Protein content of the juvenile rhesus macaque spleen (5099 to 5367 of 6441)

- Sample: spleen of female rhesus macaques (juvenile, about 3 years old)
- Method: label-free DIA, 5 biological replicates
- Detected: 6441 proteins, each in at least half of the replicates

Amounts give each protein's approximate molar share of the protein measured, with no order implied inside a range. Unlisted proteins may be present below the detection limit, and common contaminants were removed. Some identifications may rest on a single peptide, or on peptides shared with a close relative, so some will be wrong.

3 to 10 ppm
gene or accession	name
A0A1D5Q2H8	
A0A1D5Q3J4	
A0A1D5Q3Z5	
A0A1D5Q566	
A0A1D5Q602	
A0A1D5Q685	
A0A1D5Q6I5	
A0A1D5Q7T8	
A0A1D5Q8F7	
A0A1D5QB22	
A0A1D5QDL8	
A0A1D5QFL3	
A0A1D5QGX2	
A0A1D5QH53	
A0A1D5QLZ8	
A0A1D5QMJ9	
A0A1D5QPJ3	
A0A1D5QW19	
A0A1D5QZN6	
A0A1D5R525	
A0A1D5RB34	
A0A1D5RBK8	
A0A1D5RE25	
A0A1D5RF16	
A0A1D5RG09	
A0A1D5RG25	
A0A1D5RHR8	
ACE	Angiotensin-converting enzyme
ADD2	Adducin 2
ADRA2A	Alpha-2A adrenergic receptor
AGRN	Agrin
AHCTF1	AT-hook containing transcription factor 1
AKT1S1	AKT1 substrate 1
ALKBH4	AlkB homolog 4, lysine demethylase
AMT	Aminomethyltransferase
ANKRD10	Ankyrin repeat domain 10
ARB2A	ARB2 cotranscriptional regulator A
ARHGAP23	Rho GTPase activating protein 23
ARHGAP26	Rho GTPase-activating protein 26
ARHGAP29	Rho GTPase-activating protein 29
ARHGAP42	Rho GTPase-activating protein 42
ASPA	Aspartoacylase
ATG16L1	Autophagy-related protein 16-1
ATG9A	ATP-binding cassette sub-family B member 6
ATP6AP1	ATPase H+ transporting accessory protein 1
BAZ1A	Bromodomain adjacent to zinc finger domain protein 1A
BET1	BET1 homolog
BICD1	BICD cargo adaptor 1
BMS1	Ribosome biogenesis protein BMS1 homolog
BRD8	Bromodomain-containing protein 8
BTD	Biotinidase
C11H12orf57	Protein C10
C12orf23	Transmembrane protein 263
C19orf29	Splicing factor Cactin
C1H1orf174	Chromosome 1 C1orf174 homolog
C8B	Complement component C8 beta chain
C8H8orf82	Chromosome 8 C8orf82 homolog
CALCOCO2	Calcium-binding and coiled-coil domain-containing protein 2
CAMKK2	calcium/calmodulin-dependent protein kinase
CAND2	Cullin-associated NEDD8-dissociated protein 2 isoform 1
CASP2	Caspase-2
CBLB	E3 ubiquitin-protein ligase CBL
CBX6	Chromobox 6
CCDC132	Coiled-coil domain-containing protein 132 isoform a
CD276	CD276 antigen
CD300LG	CD300 molecule like family member g
CDC42SE1	CDC42 small effector protein 1
CDKAL1	tRNA-t(6)A37 methylthiotransferase
CEP250	Centrosomal protein 250
CLEC2D	C-type lectin domain family 2 member D
CMIP	C-Maf-inducing protein
CMTM5	CKLF like MARVEL transmembrane domain containing 5
CNKSR3	CNKSR family member 3
COA1	Cytochrome c oxidase assembly factor 1
COG2	Conserved oligomeric Golgi complex subunit 2
CRTC2	CREB-regulated transcription coactivator 2
CRYBG1	Crystallin beta-gamma domain containing 1
CTU2	Cytoplasmic tRNA 2-thiolation protein 2
CXCL13	C-X-C motif chemokine
CYP4V2	Cytochrome P450 4V2
DAPK2	non-specific serine/threonine protein kinase
DCAKD	Dephospho-CoA kinase domain-containing protein
DCTPP1	dCTP pyrophosphatase 1
DDX52	Probable ATP-dependent RNA helicase DDX52
DECR2	Peroxisomal 2,4-dienoyl-CoA reductase [(3E)-enoyl-CoA-producing]
DENND3	DENN domain-containing protein 3
DHX16	Pre-mRNA-splicing factor ATP-dependent RNA helicase DHX16
DNAJC5	DnaJ homolog subfamily C member 5
DNASE1L1	Deoxyribonuclease
DNTTIP2	Deoxynucleotidyltransferase terminal interacting protein 2
DOCK6	Dedicator of cytokinesis 6
E2F4	E2F transcription factor 4
EDC3	Enhancer of mRNA-decapping protein 3
EGK_01461	Spectrin alpha chain, erythrocytic 1
EGK_02217	Laminin subunit alpha-5
EGK_03028	MICAL-like protein 1
EGK_04303	CAP-Gly domain-containing protein
EGK_04922	Secreted phosphoprotein 24
EGK_05556	Ig-like domain-containing protein
EGK_07592	C-C motif chemokine 21
EGK_08266	RNA demethylase ALKBH5
EGK_09122	Fatty acid synthase
EGK_09503	Proteasome assembly chaperone 2
EGK_10365	Cartilage intermediate layer protein 2
EGK_12234	Platelet glycoprotein V
EGK_13417	Sorting nexin-8
EGK_13645	T-cell surface glycoprotein CD3 zeta chain
EHBP1	EH domain-binding protein 1 isoform 2
EOGT	EGF domain-specific O-linked N-acetylglucosamine transferase
EXOG	Nuclease EXOG, mitochondrial
F6PIR9	
F6V1V5	Uncharacterized protein
F6WYP5	
F6Y2W7	60S ribosomal protein L7-like 1
F6YYY3	
F6ZV06	
F7A2P7	40-kDa huntingtin-associated protein
F7AA05	
F7ALL1	
F7DB05	
F7F6P6	
F7FDP9	
F7G329	
F7GGT6	
F7GHV7	
F7GVG8	
F7H813	
F7H8I9	
F7HHI6	
FAM160B1	Protein FAM160B1 isoform a
FAM8A1	Family with sequence similarity 8 member A1
FBXL8	F-box/LRR-repeat protein 8
FBXO4	F-box only protein 4
FGD4	FYVE, RhoGEF and PH domain containing 4
FNBP4	Formin-binding protein 4
FNDC3A	Fibronectin type-III domain-containing protein 3A
FOCAD	Focadhesin
FOXO3	Forkhead box O3
FRMD4A	FERM domain containing 4A
FYCO1	FYVE and coiled-coil domain-containing protein 1
GHITM	Growth hormone-inducible transmembrane protein
GLE1	mRNA export factor GLE1
GMIP	GEM interacting protein
HEATR5B	HEAT repeat-containing protein 5B
HOMER3	Homer protein homolog 3
HYPK	Huntingtin interacting protein K
IMP4	IMP U3 small nucleolar ribonucleoprotein 4
INTS12	Integrator complex subunit 12
IRF2BP1	Interferon regulatory factor 2-binding protein 1
ITLN1	Intelectin 1
IVNS1ABP	Influenza virus NS1A-binding protein
JAM3	Junctional adhesion molecule C
KANK1	KN motif and ankyrin repeat domains 1
KLKB1	Plasma kallikrein
KSR1	Kinase suppressor of ras 1
LDHD	Probable D-lactate dehydrogenase, mitochondrial
LGALSL	Galectin
LOC114674453	AAA+ ATPase domain-containing protein
LOC720399	3-keto-steroid reductase/17-beta-hydroxysteroid dehydrogenase 7
LRPAP1	LDL receptor related protein associated protein 1
LRRC8A	Volume-regulated anion channel subunit LRRC8A
LYRM1	LYR motif containing 1
MAN1A1	alpha-1,2-Mannosidase
MAP2	Microtubule-associated protein
MAP2K4	Dual specificity mitogen-activated protein kinase kinase 4
MAP4K2	Mitogen-activated protein kinase kinase kinase kinase
MICAL3	F-actin monooxygenase
MKI67	Marker of proliferation Ki-67
MMRN1	Multimerin-1
MON1B	Vacuolar fusion protein MON1 homolog
MOV10	RNA helicase
MRPL37	Large ribosomal subunit protein mL37
MRPL49	Large ribosomal subunit protein mL49
MRPS22	Mitochondrial ribosomal protein S22
MTPAP	Mitochondrial poly(A) polymerase
MYL6B	Myosin light chain 6B
NAA35	N-alpha-acetyltransferase 35, NatC auxiliary subunit
NCDN	Neurochondrin
ND4	NADH-ubiquinone oxidoreductase chain 4
NDUFAF7	Protein arginine methyltransferase NDUFAF7
NEDD4	E3 ubiquitin-protein ligase
NES	Nestin
NF1	Neurofibromin
NFASC	Neurofascin
NGFR	Tumor necrosis factor receptor superfamily member 16
NHEJ1	Non-homologous end-joining factor 1
NKIRAS2	NF-kappa-B inhibitor-interacting Ras-like protein 2
NOL3	Nucleolar protein 3
NOL7	Nucleolar protein 7
NOP9	NOP9 nucleolar protein
NR2C2	Nuclear receptor subfamily 2 group C member 2
NUBPL	Iron-sulfur cluster transfer protein NUBPL
NUDT15	Nucleotide triphosphate diphosphatase NUDT15
OGFOD3	2-oxoglutarate and iron-dependent oxygenase domain-containing protein 3
OPLAH	5-oxoprolinase
OS9	Endoplasmic reticulum lectin
P2RX4	P2X purinoceptor
PDE12	2',5'-phosphodiesterase 12
PDE1B	Phosphodiesterase
PECR	Peroxisomal trans-2-enoyl-CoA reductase
PFKFB3	6-phosphofructo-2-kinase/fructose-2,6-biphosphatase 3
PHC3	Polyhomeotic homolog 3
PHF14	PHD finger protein 14
PIK3C2B	Phosphatidylinositol-4-phosphate 3-kinase catalytic subunit type 2 beta
PLA2G2D	Phospholipase A2
PLPP1	Phospholipid phosphatase 1
PMF1	Polyamine-modulated factor 1 isoform 2
PNMA1	PNMA family member 1
POLD2	DNA polymerase delta subunit 2
POLD3	DNA polymerase delta subunit 3
PRKAB1	5'-AMP-activated protein kinase subunit beta-1
PRPSAP1	Phosphoribosyl pyrophosphate synthase-associated protein 1
PTGFRN	Prostaglandin F2 receptor negative regulator
PTPRB	Receptor-type tyrosine-protein phosphatase beta
PWP1	Periodic tryptophan protein 1 homolog
QTRT2	Queuine tRNA-ribosyltransferase accessory subunit 2
RAB28	RAB28, member RAS onco family
RAP1GAP2	RAP1 GTPase activating protein 2
REEP3	Receptor expression-enhancing protein
RIOX1	Bifunctional lysine-specific demethylase and histidyl-hydroxylase
RMND5A	RING-type E3 ubiquitin transferase
RNF170	E3 ubiquitin-protein ligase RNF170
ROGDI	Protein rogdi homolog
RPP38	Ribonuclease P protein subunit p38
SAP130	Sin3A associated protein 130
SASH1	SAM and SH3 domain-containing protein 1
SETD1A	[histone H3]-lysine(4) N-methyltransferase
SFXN4	Sideroflexin 4
SHKBP1	SH3KBP1-binding protein 1
SLC25A40	Mitochondrial glutathione transporter SLC25A40
SLC4A1AP	Solute carrier family 4 member 1 adaptor protein
SNX4	Sorting nexin-4
SOAT1	O-acyltransferase
SPG21	Maspardin
STX10	Syntaxin 10
SULT1A3	Sulfotransferase
SYNE3	Nesprin-3
SYNM	Synemin
TASOR	Transcription activation suppressor
TFIP11	Tuftelin-interacting protein 11
TGFBR3	Transforming growth factor beta receptor type 3
THOC3	THO complex subunit 3
TIMM17B	Translocase of inner mitochondrial membrane 17B
TMLHE	Trimethyllysine dioxygenase, mitochondrial
TOR1B	Torsin family 1 member B
TRAFD1	TRAF-type zinc finger domain-containing protein 1
TRRAP	Transformation/transcription domain associated protein
TSPAN14	Tetraspanin
TTC15	Trafficking protein particle complex subunit 12
TUBGCP3	Gamma-tubulin complex component 3
TYROBP	TYRO protein tyrosine kinase-binding protein
UBA5	Ubiquitin-like modifier-activating enzyme 5
UBE2F	Ubiquitin conjugating enzyme E2 F (putative)
UBE2G1	Ubiquitin-conjugating enzyme E2 G1
URB1	URB1 ribosome biosis homolog
URI1	Protein NNX3
USP4	Ubiquitin carboxyl-terminal hydrolase
USP48	Ubiquitin carboxyl-terminal hydrolase 48
UTP6	U3 small nucleolar RNA-associated protein 6 homolog
UVRAG	UV radiation resistance associated
VPS52	Vacuolar protein sorting-associated protein 52 homolog
VPS53	Vacuolar protein sorting-associated protein 53 homolog
WIPI2	WD repeat domain phosphoinositide-interacting protein 2
WIZ	WIZ zinc finger
WRNIP1	ATPase WRNIP1
YOD1	Ubiquitin thioesterase OTU
ZFYVE26	Zinc finger FYVE domain-containing protein 26
ZNF512B	Zinc finger protein 512B
ZNF787	Zinc finger protein 787